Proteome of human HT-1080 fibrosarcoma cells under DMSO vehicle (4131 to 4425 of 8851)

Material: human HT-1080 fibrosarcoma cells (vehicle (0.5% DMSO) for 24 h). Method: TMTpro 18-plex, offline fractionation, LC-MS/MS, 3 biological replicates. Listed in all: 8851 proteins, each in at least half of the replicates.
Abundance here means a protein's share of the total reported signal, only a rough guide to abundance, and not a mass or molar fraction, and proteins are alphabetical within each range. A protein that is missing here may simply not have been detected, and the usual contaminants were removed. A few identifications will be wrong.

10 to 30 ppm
gene name	protein
AACS	Acetoacetyl-CoA synthetase
ABHD11	sn-1-specific diacylglycerol lipase ABHD11
ABHD16A	Phosphatidylserine lipase ABHD16A
ABT1	Activator of basal transcription 1
ACBD5	Isoform of Q5T8D3, Acyl-CoA-binding domain-containing protein 5
ACOT2	Acyl-coenzyme A thioesterase 2, mitochondrial
ACTR1B	Beta-centractin
ACVR1	Activin receptor type-1
AGPAT1	1-acyl-sn-glycerol-3-phosphate acyltransferase alpha
AIFM2	Ferroptosis suppressor protein 1
ALAS1	5-aminolevulinate synthase, non-specific, mitochondrial
ALG10	Dol-P-Glc:Glc(2)Man(9)GlcNAc(2)-PP-Dol alpha-1,2-glucosyltransferase
ALG2	Alpha-1,3/1,6-mannosyltransferase ALG2
ALKBH5	RNA demethylase ALKBH5
ANAPC4	Anaphase-promoting complex subunit 4
ANKRD26	Ankyrin repeat domain-containing protein 26
ANKRD52	Serine/threonine-protein phosphatase 6 regulatory ankyrin repeat subunit C
ARIH2	E3 ubiquitin-protein ligase ARIH2
ASF1A	Histone chaperone ASF1A
ATG101	Autophagy-related protein 101
ATG2B	Autophagy-related protein 2 homolog B
ATG9A	Autophagy-related protein 9A
ATP9A	Probable phospholipid-transporting ATPase IIA
ATPAF1	Isoform of Q5TC12, ATP synthase mitochondrial F1 complex assembly factor 1
BCKDHB	2-oxoisovalerate dehydrogenase subunit beta, mitochondrial
BCL9L	B-cell CLL/lymphoma 9-like protein
BCR	Breakpoint cluster region protein
BIN3	Bridging integrator 3
BOLA3	BolA-like protein 3
BSDC1	BSD domain-containing protein 1
BUB1	Mitotic checkpoint serine/threonine-protein kinase BUB1
C12orf57	Protein C10
C1orf52	UPF0690 protein C1orf52
C5orf22	UPF0489 protein C5orf22
C8orf33	UPF0488 protein C8orf33
CALB2	Calretinin
CAPN5	Isoform of O15484, Calpain 5
CBLL1	E3 ubiquitin-protein ligase Hakai
CCDC127	Coiled-coil domain-containing protein 127
CCPG1	Cell cycle progression protein 1
CD70	CD70 antigen
CDC20	Cell division cycle protein 20 homolog
CDCA8	Borealin
CDH11	Cadherin-11
CDK2AP1	Cyclin-dependent kinase 2-associated protein 1
CDK4	Cyclin-dependent kinase 4
CDKN2AIPNL	CDKN2AIP N-terminal-like protein
CENPB	Major centromere autoantigen B
CETN2	Centrin-2
CHCHD1	Small ribosomal subunit protein mS37
CHCHD2	Coiled-coil-helix-coiled-coil-helix domain-containing protein 2
CHD7	Chromodomain-helicase-DNA-binding protein 7
CHD9	Chromodomain-helicase-DNA-binding protein 9
CHPF	Chondroitin sulfate synthase 2
CHPF2	Chondroitin sulfate glucuronyltransferase
CLASRP	CLK4-associating serine/arginine rich protein
CLCN5	H(+)/Cl(-) exchange transporter 5
CLK3	Dual specificity protein kinase CLK3
CLSPN	Claspin
CNOT11	CCR4-NOT transcription complex subunit 11
CNPY4	Protein canopy homolog 4
COL18A1	Collagen alpha-1(XVIII) chain
COMMD6	COMM domain-containing protein 6
CPNE8	Copine-8
CPT1A	Carnitine O-palmitoyltransferase 1, liver isoform
CRAT	Carnitine O-acetyltransferase
CRYZL1	Quinone oxidoreductase-like protein 1
CSTF2T	Cleavage stimulation factor subunit 2 tau variant
CTAG2	Cancer/testis antigen 2
CTDSPL2	CTD small phosphatase-like protein 2
CTNNAL1	Alpha-catulin
CYB561A3	Lysosomal membrane ascorbate-dependent ferrireductase CYB561A3
DCUN1D5	DCN1-like protein 5
DDAH2	Putative hydrolase DDAH2
DDX59	Probable ATP-dependent RNA helicase DDX59
DHX35	Probable ATP-dependent RNA helicase DHX35
DIPK2A	Divergent protein kinase domain 2A
DNM1	Dynamin-1
DNPEP	Aspartyl aminopeptidase
DOHH	Deoxyhypusine hydroxylase
DYNC2H1	Cytoplasmic dynein 2 heavy chain 1
EAPP	E2F-associated phosphoprotein
EPM2AIP1	EPM2A-interacting protein 1
EPN1	Epsin-1
ERGIC2	Endoplasmic reticulum-Golgi intermediate compartment protein 2
ERVK3-1	Isoform of B3KNS4, Endogenous retrovirus group K3 member 1
ESS2	Splicing factor ESS-2 homolog
ETV6	Transcription factor ETV6
EXOG	Nuclease EXOG, mitochondrial
F5H5P2	readthrough, 2-oxoisovalerate dehydrogenase subunit alpha
FAM241A	Uncharacterized protein FAM241A
FAM83D	Protein FAM83D
FARP1	FERM, ARHGEF and pleckstrin domain-containing protein 1
FKBP7	Peptidyl-prolyl cis-trans isomerase FKBP7
FNTB	Protein farnesyltransferase subunit beta
FRA10AC1	Protein FRA10AC1
FRMD6	FERM domain-containing protein 6
GALNT6	Polypeptide N-acetylgalactosaminyltransferase 6
GATD1	Glutamine amidotransferase-like class 1 domain-containing protein 1
GMEB1	Glucocorticoid modulatory element-binding protein 1
GNAQ	Guanine nucleotide-binding protein G(q) subunit alpha
GNB2	Guanine nucleotide-binding protein G(I)/G(S)/G(T) subunit beta-2
GOLGA7	Isoform of Q7Z5G4, Golgin A7
GPAA1	Isoform of O43292, Glycosylphosphatidylinositol anchor attachment 1
GRPEL2	GrpE protein homolog 2, mitochondrial
GSDMD	Isoform of P57764, Gasdermin domain containing 1, isoform CRA_d
GSK3A	Glycogen synthase kinase-3 alpha
GSPT2	Eukaryotic peptide chain release factor GTP-binding subunit ERF3B
GTF2H3	General transcription factor IIH subunit 3
GUSB	Beta-glucuronidase
GXYLT1	Glucoside xylosyltransferase 1
H2AC18	Histone H2A type 2-A
HDAC7	Histone deacetylase 7
HDGFL3	Hepatoma-derived growth factor-related protein 3
HEATR5B	HEAT repeat-containing protein 5B
HELZ2	3'-5' exoribonuclease HELZ2
HIKESHI	Protein Hikeshi
HIP1	Huntingtin-interacting protein 1
HLA-B	HLA class I histocompatibility antigen, B alpha chain
HS1BP3	HCLS1-binding protein 3
HSF1	Heat shock factor protein 1
IL1B	Interleukin-1 beta
IRS1	Insulin receptor substrate 1
ISG20L2	Interferon-stimulated 20 kDa exonuclease-like 2
ITGA10	Integrin alpha-10
ITM2B	Integral membrane protein 2B
JAG1	Protein jagged-1
KCTD3	BTB/POZ domain-containing protein KCTD3
KDM4A	Lysine-specific demethylase 4A
KDM4B	Isoform of O94953, [histone H3]-trimethyl-L-lysine(9) demethylase
KIF22	Kinesin-like protein KIF22
KMT2B	Histone-lysine N-methyltransferase 2B
KTI12	Protein KTI12 homolog
LAMA4	Laminin subunit alpha-4
LAMTOR3	Ragulator complex protein LAMTOR3
LGALS8	Galectin-8
LIMD2	LIM domain-containing protein 2
LMAN2L	VIP36-like protein
LRRC41	Leucine-rich repeat-containing protein 41
LTBP1	Latent-transforming growth factor beta-binding protein 1
MAGEA6	Melanoma-associated antigen 6
MAN2B2	Epididymis-specific alpha-mannosidase
MAP1A	Isoform of P78559, Microtubule associated protein 1A
MAP3K7	Isoform of O43318, Mitogen-activated protein kinase kinase kinase 7
MAPKAPK3	MAP kinase-activated protein kinase 3
MAPRE2	Microtubule-associated protein RP/EB family member 2
MARS2	Methionine--tRNA ligase, mitochondrial
MBLAC2	Acyl-coenzyme A thioesterase MBLAC2
MED27	Mediator of RNA polymerase II transcription subunit 27
MED28	Mediator of RNA polymerase II transcription subunit 28
MID1	E3 ubiquitin-protein ligase Midline-1
MIS18A	Protein Mis18-alpha
MKRN2	Isoform of Q9H000, RING-type E3 ubiquitin transferase
MLST8	Target of rapamycin complex subunit LST8
MMS22L	Protein MMS22-like
MOCOS	Molybdenum cofactor sulfurase
MOCS3	Adenylyltransferase and sulfurtransferase MOCS3
MRM1	rRNA methyltransferase 1, mitochondrial
MRM3	rRNA methyltransferase 3, mitochondrial
MRPL13	Large ribosomal subunit protein uL13m
MRPL2	Large ribosomal subunit protein uL2m
MRPL33	Large ribosomal subunit protein bL33m
MRPS25	Small ribosomal subunit protein mS25
MSRA	Mitochondrial peptide methionine sulfoxide reductase
MT-ND1	NADH-ubiquinone oxidoreductase chain 1
MTA3	Metastasis-associated protein MTA3
MTIF2	Translation initiation factor IF-2, mitochondrial
MTMR9	Myotubularin-related protein 9
MYO5B	Unconventional myosin-Vb
NAGA	Alpha-N-acetylgalactosaminidase
NAP1L1	Isoform of P55209, Nucleosome assembly protein 1 like 1
NECAP1	Adaptin ear-binding coat-associated protein 1
NECTIN3	Nectin-3
NEMP1	Nuclear envelope integral membrane protein 1
NIN	Ninein
NLRX1	NLR family member X1
NMI	N-myc-interactor
NOL4L	Isoform of Q96MY1, Nucleolar protein 4 like
NSMCE2	E3 SUMO-protein ligase NSE2
NUDCD2	NudC domain-containing protein 2
NUDT10	Diphosphoinositol polyphosphate phosphohydrolase 3-alpha
NUDT16	U8 snoRNA-decapping enzyme
OPA3	Optic atrophy 3 protein
ORC6	Origin recognition complex subunit 6
OSTF1	Osteoclast-stimulating factor 1
PAN3	PAN2-PAN3 deadenylation complex subunit PAN3
PCF11	Isoform of O94913, PCF11 cleavage and polyadenylation factor subunit
PDCD2	Programmed cell death protein 2
PDCD2L	Programmed cell death protein 2-like
PINX1	PIN2/TERF1-interacting telomerase inhibitor 1
PLA2G15	Lysosomal phospholipase A and acyltransferase
POP4	Ribonuclease P protein subunit p29
PPP2R1B	Serine/threonine-protein phosphatase 2A 65 kDa regulatory subunit A beta isoform
PPTC7	Protein phosphatase PTC7 homolog
PSEN1	Isoform of P49768, Presenilin
PSMB9	Proteasome subunit beta type-9
PTDSS2	Phosphatidylserine synthase 2
PTPRG	Receptor-type tyrosine-protein phosphatase gamma
RAB39B	Ras-related protein Rab-39B
RAB4A	Ras-related protein Rab-4A
RABGAP1L	Isoform of Q5R372, RAB GTPase activating protein 1 like
RAMAC	RNA guanine-N7 methyltransferase activating subunit
RBM15B	Putative RNA-binding protein 15B
RBM42	RNA-binding protein 42
RBSN	Rabenosyn-5
RECQL5	ATP-dependent DNA helicase Q5
REEP4	Receptor expression-enhancing protein 4
RING1	E3 ubiquitin-protein ligase RING1
RNASEH2C	Ribonuclease H2 subunit C
RNF25	E3 ubiquitin-protein ligase RNF25
RPS6KA4	Ribosomal protein S6 kinase alpha-4
RPTOR	Isoform of Q8N122, Regulatory associated protein of MTOR complex 1
RSBN1	Lysine-specific demethylase 9
RWDD1	RWD domain-containing protein 1
RXRB	Retinoic acid receptor RXR-beta
SDCCAG8	Serologically defined colon cancer antigen 8
SENP5	Sentrin-specific protease 5
SH2D4A	SH2 domain-containing protein 4A
SH3D19	Isoform of Q5HYK7, SH3 domain containing 19
SIAE	Sialate O-acetylesterase
SIL1	Nucleotide exchange factor SIL1
SIRT2	NAD-dependent protein deacetylase sirtuin-2
SKA1	SKA complex subunit 1
SKA3	Spindle and kinetochore-associated protein 3
SKP2	Isoform of Q13309, S-phase kinase associated protein 2
SLC25A20	Mitochondrial carnitine/acylcarnitine carrier protein
SLC39A6	Zinc transporter ZIP6
SLC39A7	Zinc transporter SLC39A7
SLC7A2	Isoform of P52569, Solute carrier family 7 member 2
SMAP2	Stromal membrane-associated protein 2
SNIP1	Smad nuclear-interacting protein 1
SNRPC	Isoform of P09234, U1 small nuclear ribonucleoprotein C
SNUPN	Snurportin-1
SORBS2	Sorbin and SH3 domain-containing protein 2
SOWAHC	Ankyrin repeat domain-containing protein SOWAHC
SPAG1	Sperm-associated antigen 1
SSNA1	Microtubule nucleation factor SSNA1
STAMBP	Isoform of O95630, STAM binding protein
STAT5B	Signal transducer and activator of transcription 5B
STEEP1	STING ER exit protein
SYVN1	E3 ubiquitin-protein ligase synoviolin
TAB1	TGF-beta-activated kinase 1 and MAP3K7-binding protein 1
TAF5	Transcription initiation factor TFIID subunit 5
TAF9	Transcription initiation factor TFIID subunit 9
TAPBP	Isoform of O15533, Tapasin
TBC1D10A	TBC1 domain family member 10A
TBC1D22A	TBC1 domain family member 22A
TBP	TATA-box-binding protein
TEFM	Transcription elongation factor, mitochondrial
TGFB1	Isoform of P01137, Transforming growth factor beta
THAP12	52 kDa repressor of the inhibitor of the protein kinase
THTPA	Thiamine-triphosphatase
TIPIN	TIMELESS-interacting protein
TMEM165	Putative divalent cation/proton antiporter TMEM165
TMEM200A	Transmembrane protein 200A
TPMT	Thiopurine S-methyltransferase
TRAF7	E3 ubiquitin-protein ligase TRAF7
TRAPPC1	Trafficking protein particle complex subunit 1
TRAPPC10	Trafficking protein particle complex subunit 10
TRAPPC6B	Trafficking protein particle complex subunit 6B
TRAPPC9	Trafficking protein particle complex subunit 9
TRIM26	Tripartite motif-containing protein 26
TRIM65	E3 ubiquitin-protein ligase TRIM65
TRMT10A	tRNA methyltransferase 10 homolog A
TSC22D2	TSC22 domain family protein 2
TTC5	Tetratricopeptide repeat protein 5
TUT4	Terminal uridylyltransferase 4
TUT7	Terminal uridylyltransferase 7
UBE2E1	Ubiquitin-conjugating enzyme E2 E1
UBE2R2	Ubiquitin-conjugating enzyme E2 R2
UBL5	Ubiquitin-like protein 5
UBQLN2	Ubiquilin-2
USP28	Ubiquitin carboxyl-terminal hydrolase 28
USP32	Ubiquitin carboxyl-terminal hydrolase 32
VPS41	Vacuolar protein sorting-associated protein 41 homolog
VTI1A	Vesicle transport through interaction with t-SNAREs homolog 1A
WASH2P	WAS protein family homolog 2
WASHC3	WASH complex subunit 3
WBP4	WW domain-binding protein 4
WDR59	GATOR2 complex protein WDR59
XIAP	E3 ubiquitin-protein ligase XIAP
YEATS2	YEATS domain-containing protein 2
YY1	Transcriptional repressor protein YY1
ZBTB38	Zinc finger and BTB domain-containing protein 38
ZDHHC20	Palmitoyltransferase ZDHHC20
ZMYM3	Isoform of Q14202, Zinc finger MYM-type containing 3
ZMYND11	Isoform of Q15326, Zinc finger MYND-type containing 11
ZNF217	Zinc finger protein 217
ZNF407	Zinc finger protein 407
ZNF451	E3 SUMO-protein ligase ZNF451
ZNF614	Zinc finger protein 614
ZNF687	Zinc finger protein 687
ZNHIT2	Zinc finger HIT domain-containing protein 2
ZWILCH	Protein zwilch homolog
ZZZ3	ZZ-type zinc finger-containing protein 3